# MGC80325 protein (MGC80325), Xenopus laevis

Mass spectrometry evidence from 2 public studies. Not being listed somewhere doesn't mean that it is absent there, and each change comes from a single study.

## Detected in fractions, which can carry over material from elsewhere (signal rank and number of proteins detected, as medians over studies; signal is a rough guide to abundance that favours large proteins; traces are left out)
  egg extract, chromatin; no. 110 of 1100 (2 studies, 110 to 120)

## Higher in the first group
  sperm chromatin re-isolated from Xenopus laevis egg extract; UV-C irradiated DNA vs untreated DNA: 3.9× (n=4)
  chromatin-bound proteins from sperm chromatin incubated in Xenopus laevis egg extract; UV-C (2000 J/m2) treated vs untreated sperm chromatin, both in mock-depleted extract: 2.7× (n=4)

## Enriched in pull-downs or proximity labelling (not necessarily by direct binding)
  antibody pull-downs from Xenopus laevis egg extract; SCAI-N antibody pull-down vs control IgG: 4.1× (n=4)
  antibody pull-downs from Xenopus laevis egg extract; SCAI-C antibody pull-down vs control IgG: 140× (n=4)